== SM 33:1;O2 ==

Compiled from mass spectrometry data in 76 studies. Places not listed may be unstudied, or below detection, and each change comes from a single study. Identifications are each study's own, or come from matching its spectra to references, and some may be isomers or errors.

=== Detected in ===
  blood plasma (Homo sapiens): 8 studies
  liver (Mus musculus): 5 studies
  blood plasma (Mus musculus): 4 studies
  blood serum (Homo sapiens): 3 studies
  bone marrow-derived macrophages (Mus musculus): 3 studies
  cerebral cortex (Mus musculus): 3 studies
  blood plasma (Rattus norvegicus): 3 studies
  subcutaneous adipose tissue (Homo sapiens): 2 studies
  visceral adipose tissue (Homo sapiens): 2 studies
  MIA PaCa-2 cells (Homo sapiens): 2 studies
  peritoneal macrophages (Mus musculus): 2 studies
  feces (Mus musculus): 2 studies
  basal ganglia (Mus musculus): 2 studies
  cerebellum (Mus musculus): 2 studies
  hippocampus (Mus musculus): 2 studies
  hypothalamus (Mus musculus): 2 studies
  medulla (Mus musculus): 2 studies
  midbrain (Mus musculus): 2 studies
  olfactory bulb (Mus musculus): 2 studies
  pons (Mus musculus): 2 studies
  thalamus (Mus musculus): 2 studies
  blood serum (Mus musculus): 2 studies
  heart (Mus musculus): 2 studies
  blood plasma (Bos taurus): 1 study
  uterine flush (Bos taurus): 1 study
  follicular fluid (Bos taurus): 1 study
  duodenum (Canis lupus familiaris): 1 study
  ileum (Canis lupus familiaris): 1 study
  colon (Canis lupus familiaris): 1 study
  rectum (Canis lupus familiaris): 1 study
  17CM98 cells (Canis lupus familiaris): 1 study
  Abram cells (Canis lupus familiaris): 1 study
  Angus cells (Canis lupus familiaris): 1 study
  Bliley cells (Canis lupus familiaris): 1 study
  C2 cells (Canis lupus familiaris): 1 study
  CML10C2 cells (Canis lupus familiaris): 1 study
  CML6M cells (Canis lupus familiaris): 1 study
  CMT12 cells (Canis lupus familiaris): 1 study
  CMT27 cells (Canis lupus familiaris): 1 study
  CTAC cells (Canis lupus familiaris): 1 study
  Cindy-HSA cells (Canis lupus familiaris): 1 study
  D17 cells (Canis lupus familiaris): 1 study
  DH82 cells (Canis lupus familiaris): 1 study
  Den-HSA cells (Canis lupus familiaris): 1 study
  Gracie cells (Canis lupus familiaris): 1 study
  HMPOS cells (Canis lupus familiaris): 1 study
  Jones cells (Canis lupus familiaris): 1 study
  Kinsey cells (Canis lupus familiaris): 1 study
  McKinley cells (Canis lupus familiaris): 1 study
  Moresco cells (Canis lupus familiaris): 1 study
  Nike cells (Canis lupus familiaris): 1 study
  OS24 cells (Canis lupus familiaris): 1 study
  OSA8 cells (Canis lupus familiaris): 1 study
  PARKS cells (Canis lupus familiaris): 1 study
  SB cells (Canis lupus familiaris): 1 study
  STSA-1 cells (Canis lupus familiaris): 1 study
  Tyler1 cells (Canis lupus familiaris): 1 study
  Tyler2 cells (Canis lupus familiaris): 1 study
  Yamane cells (Canis lupus familiaris): 1 study
  skeletal muscle (Danio rerio): 1 study
  whole body (Haemonchus contortus): 1 study
  HEK293 cells (Homo sapiens): 1 study
  MDA-MB-468 cells (Homo sapiens): 1 study
  SKOV3IP1 cells (Homo sapiens): 1 study
  urine (Homo sapiens): 1 study
  kidney (Homo sapiens): 1 study
  bronchoalveolar lavage fluid (Homo sapiens): 1 study
  K562 cells (Homo sapiens): 1 study
  Th17 cells (Homo sapiens): 1 study
  breast milk (Homo sapiens): 1 study
  jejunum lumen (Homo sapiens): 1 study
  liver (Homo sapiens): 1 study
  22Rv1 cells (Homo sapiens): 1 study
  HCT116 cells (Homo sapiens): 1 study
  A375 cells (Homo sapiens): 1 study
  aortic valve (Homo sapiens): 1 study
  U2OS cells (Homo sapiens): 1 study
  PANC-1 cells (Homo sapiens): 1 study
  frontal cortex (Homo sapiens): 1 study
  blood (Homo sapiens): 1 study
  RCC4 cells (Homo sapiens): 1 study
  white adipose tissue (Homo sapiens): 1 study
  A549 cells (Homo sapiens): 1 study
  juvenile whole animal (Metacarcinus magister): 1 study
  C2C12 cells (Mus musculus): 1 study
  adrenal gland (Mus musculus): 1 study
  brain (Mus musculus): 1 study
  brown adipose tissue (Mus musculus): 1 study
  kidney (Mus musculus): 1 study
  skeletal muscle (Mus musculus): 1 study
  small intestine (Mus musculus): 1 study
  testis (Mus musculus): 1 study
  white adipose tissue (Mus musculus): 1 study
  cecal contents (Mus musculus): 1 study
  proximal small intestine (Mus musculus): 1 study
  distal small intestine (Mus musculus): 1 study
  gastric antrum (Mus musculus): 1 study
  gastric corpus (Mus musculus): 1 study
  retina (Mus musculus): 1 study
  lung airways (Mus musculus): 1 study
  blood serum (Mus musculus with Toxoplasma gondii): 1 study
  adipose tissue (Mus musculus): 1 study
  inguinal adipose tissue (Mus musculus): 1 study
  perigonadal adipose tissue (Mus musculus): 1 study
  lung (Mus musculus): 1 study
  liver tumor (Mus musculus): 1 study
  CD8+ T cells (Mus musculus): 1 study
  mPDAC1 cells (Mus musculus): 1 study
  pancreatic cancer cells (Mus musculus): 1 study
  blood serum (Rattus norvegicus): 1 study
  gastrocnemius muscle (Rattus norvegicus): 1 study
  heart (Rattus norvegicus): 1 study
  kidney (Rattus norvegicus): 1 study
  lung (Rattus norvegicus): 1 study
  liver (Rattus norvegicus): 1 study
  optic tectum (Xenopus laevis): 1 study

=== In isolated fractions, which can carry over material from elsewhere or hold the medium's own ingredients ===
  blood plasma, HDL (Homo sapiens): 1 study
  frontal cortex, extracellular vesicles (Homo sapiens): 1 study
  gastric antrum, isolated glands (Mus musculus): 1 study
  gastric corpus, isolated glands (Mus musculus): 1 study
  endothelial cells, extracellular vesicles (Mus musculus): 1 study
  heart, mitochondria (Mus musculus): 1 study

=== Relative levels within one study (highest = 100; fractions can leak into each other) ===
  Mus musculus: hypothalamus 100, olfactory bulb 98, cerebellum 94, hippocampus 85, down to pons 42

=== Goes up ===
  fibrotic vs mildly diseased section [tricuspid aortic valve tissue from female patients with fibro-calcific aortic valve disease]: 3.3× (n=6)
  calcific vs mildly diseased section [tricuspid aortic valve tissue from female patients with fibro-calcific aortic valve disease]: 4.1× (n=6)
  calcific vs mildly diseased section [tricuspid aortic valve tissue from male patients with fibro-calcific aortic valve disease]: 2.2× (n=8)
  calcific vs mildly diseased section [bicuspid aortic valve tissue from female patients with fibro-calcific aortic valve disease]: 3.6× (n=4)
  calcific vs mildly diseased section [bicuspid aortic valve tissue from male patients with fibro-calcific aortic valve disease]: 2.5× (n=4)
  specific-pathogen-free microbiota vs germ-free [feces of adult C57BL/6 mice]: 2.5× (n=6)
  lipid-depleted vs lipid-replete serum, in RPMI [KrasG12D; Trp53-null mouse pancreatic ductal adenocarcinoma cells (mPDAC1) cultured in RPMI-1640]: 3× (n=3)
  minimal change disease vs healthy [human urine]: 1.5× (n=10)

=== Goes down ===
  10 µM fumonisin B1 vs vehicle [human A549 lung cancer cells]: 1.9× (n=3)
  db/db diabetic vs db/m control, both at night (ZT17) [EDTA blood plasma of 10-month-old male db/db mice vs EDTA blood plasma of 10-month-old male db/m mice]: 2.1× (n=3)
  3 months after delivery vs at delivery [breast milk of lactating women]: 2× (n=44)
  outer layer of 3D spheroid vs 2D monolayer [human HCT 116 colon carcinoma cells]: 1.6× (n=4)
  PFOA vs vehicle [liver of female humanized PPARa mice]: 1.7× (n=6)
  alpha-eleostearic acid (50 uM, 24 h) vs vehicle, in RPMI [mouse pancreatic ductal adenocarcinoma mPDAC1 cells cultured in RPMI]: 1.6× (n=3)
  alpha-eleostearic acid (50 uM, 24 h) vs vehicle, in TIFM [mouse pancreatic ductal adenocarcinoma mPDAC1 cells cultured in tumor interstitial fluid medium (TIFM)]: 1.6× (n=3)

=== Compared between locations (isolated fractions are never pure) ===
  gastric corpus vs gastric antrum [Mus musculus]: 1.9× higher (n=6)